ATP-synt_DE_N domain-containing protein (ATP5F1D) in Cavia porcellus

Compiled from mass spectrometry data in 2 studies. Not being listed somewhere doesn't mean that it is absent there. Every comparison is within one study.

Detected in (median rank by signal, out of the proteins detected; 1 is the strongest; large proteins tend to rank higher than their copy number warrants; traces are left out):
cochlea [#430 of 1300 (1 study)]
retina [#2800 of 6600 (1 study)]
choroid [#3500 of 6700 (1 study)]
sclera [#3500 of 6100 (1 study)]